Multifunctional protein URA2 (URA2) in Saccharomyces cerevisiae

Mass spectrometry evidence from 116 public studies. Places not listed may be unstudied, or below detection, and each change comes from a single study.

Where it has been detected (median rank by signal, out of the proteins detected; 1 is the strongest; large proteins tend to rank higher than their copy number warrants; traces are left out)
- cultured cells  rank 110 of 2800 (95 studies, middle half 50 to 200)
- meiotic cells  rank 130 of 2600 (1 study)
- colonies  rank 280 of 2500 (1 study)
- yeast bread (Triticum aestivum with Saccharomyces cerevisiae)  rank 620 of 1400 (1 study)

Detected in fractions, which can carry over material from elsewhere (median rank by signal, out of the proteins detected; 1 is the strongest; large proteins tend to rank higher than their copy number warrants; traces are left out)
- cultured cells, carbonate-washed membranes  rank 4 of 2900 (1 study)
- cultured cells, crude membranes  rank 14 of 3500 (1 study)
- cultured cells, ribosomes  rank 25 of 1900 (1 study)
- cultured cells, ER membranes, Elo3 immunoisolation  rank 33 of 2100 (1 study)
- cultured cells, chromatin  rank 66 of 4300 (2 studies, 32 to 100)
- cultured cells, insoluble fraction  rank 82 of 3000 (2 studies, 28 to 140)
- cultured cells, ER membranes, Rtn1 immunoisolation  rank 75 of 1600 (1 study)
- cultured cells, soluble fraction  rank 110 of 2200 (4 studies, 56 to 220)
- cultured cells, monosome fraction F1  rank 97 of 1000 (1 study)
- cultured cells, polysome fraction F2 (disomes)  rank 100 of 920 (1 study)
- cultured cells, polysome fraction F4  rank 100 of 810 (1 study)
- cultured cells, heavy polysome fraction F5  rank 97 of 680 (1 study)
- cultured cells, polysome fraction F3  rank 120 of 840 (1 study)
- cultured cells, size-exclusion fraction 5 (high molecular weight)  rank 110 of 610 (1 study)
- cultured cells, size-exclusion fraction 6 (high molecular weight)  rank 110 of 580 (1 study)
- cultured cells, cytosol  rank 250 of 2600 (1 study)
- cultured cells, nucleus  rank 300 of 3400 (2 studies, 110 to 490)
- cultured cells, vacuoles  rank 220 of 1600 (4 studies, 28 to 490)
- cultured cells, 78,000 g pellet  rank 340 of 2800 (1 study)
- cultured cells, pellet fraction (high molecular weight complexes)  rank 220 of 830 (1 study)
- cultured cells, 24,000 g pellet  rank 460 of 3400 (1 study)
- cultured cells, 1,000 g pellet  rank 560 of 3900 (1 study)
- cultured cells, vacuolar membrane  rank 480 of 2600 (1 study)
- cultured cells, mitochondria  rank 560 of 3500 (2 studies, 380 to 750)
- cultured cells, 12,000 g pellet  rank 570 of 3600 (1 study)
- cultured cells, 3,000 g pellet  rank 700 of 3900 (1 study)
- cultured cells, 6,000 g pellet  rank 810 of 4000 (1 study)

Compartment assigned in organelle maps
- cytosol  yeast cells

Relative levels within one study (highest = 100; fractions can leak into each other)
- fractions of cultured cells: 100 kDa filter retentate 100, 50 kDa filter retentate 16, 30 kDa filter retentate 9
- fractions of cultured cells: cytosol 100, 78,000 g pellet 42, 1,000 g pellet 40, 3,000 g pellet 34, down to 6,000 g pellet 25

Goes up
- 24 h vs start of fermentation, in Saccharomyces cerevisiae yeast cells in beer fermentation: 2.1× (n=2)
- 37 °C for 30 min then recovery at 25 °C vs 25 °C, in soluble fraction of Saccharomyces cerevisiae cultures: 2.4× (n=3)
- nitrogen limitation (C/N 50) vs carbon limitation, in Saccharomyces cerevisiae chemostat cultures at dilution rate 0.2 per hour: 1.5× (n=2)
- 12 °C vs 30 °C, in Saccharomyces cerevisiae bioethanol strain Ethanol Red grown in anaerobic glucose-limited chemostats: 2.5× (n=3)
- 2 h recovery vs YPE growth, wild type, in Saccharomyces cerevisiae cells: 1.6× (n=3)
- pho81 deletion vs wild type, both under phosphate starvation, in Saccharomyces cerevisiae W303-derived yeast cells: 2.4× (n=3)
- atg13 pho81 double deletion vs wild type, both under phosphate starvation, in Saccharomyces cerevisiae W303-derived yeast cells: 2.5× (n=3)
- desiccated and rehydrated soluble fraction vs total lysate, in clarified lysate of Saccharomyces cerevisiae BY4742 cells from log-phase culture: 1.6× (n=3)

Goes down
- NatA catalytic subunit (naa10) knockout vs wild type, both in synthetic complete medium at 30 °C, in BY4741 yeast cells: 2.1× (n=4)
- NatB catalytic subunit (naa20) knockout vs wild type, both in synthetic complete medium at 30 °C, in BY4741 yeast cells: 2.2× (n=4)
- NatA knockout vs wild type, both grown on glycerol, in BY4741 yeast cells: 1.7× (n=3)
- Su9 presequence-Mge1 vs native Mge1, both under PSD1 overexpression stress, in whole-cell lysates of W303 yeast expressing V5-Pdr3: 2.1× (n=3)

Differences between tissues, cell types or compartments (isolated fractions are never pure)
- pellet vs supernatant fraction, unstressed, in high-speed sedimentation fractions of cross-linked lysate of Saccharomyces cerevisiae cells expressing Myc-tagged Tpk3: 2× lower (n=3)
- Elo3-isolated ER membranes vs whole cell lysate, in Saccharomyces cerevisiae cells expressing Elo3 bait grown in SCD complete medium: 1.5× higher (n=3)
- Rtn1-isolated ER membranes vs whole cell lysate, in Saccharomyces cerevisiae cells expressing Rtn1 bait grown in SCD complete medium: 1.6× higher (n=3)

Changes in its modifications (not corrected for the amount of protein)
- S1844 phosphorylation (P07259): nitrogen starvation vs exponential growth, wild type, in Saccharomyces cerevisiae wild-type cells grown in synthetic dextrose complete medium: 2× higher (n=6)
- S1849 phosphorylation (P07259): rapamycin for 1 h vs untreated, in npr1 deletion cells, in Saccharomyces cerevisiae cells grown in synthetic dextrose complete medium: 1.6× lower (n=3)
- S1857 phosphorylation (P07259): rapamycin for 1 h vs untreated, in npr1 deletion cells, in Saccharomyces cerevisiae cells grown in synthetic dextrose complete medium: 5.3× lower (n=3)
- S1857 phosphorylation (P07259): starvation vs exponential growth, in Saccharomyces cerevisiae BY4741 cells: 2.4× lower (n=2)
- S1885 phosphorylation (P07259): nitrogen starvation vs exponential growth, wild type, in Saccharomyces cerevisiae wild-type cells grown in synthetic dextrose complete medium: 3.8× higher (n=6)
- S1886 phosphorylation (P07259): nitrogen starvation vs exponential growth, wild type, in Saccharomyces cerevisiae wild-type cells grown in synthetic dextrose complete medium: 1.9× higher (n=6)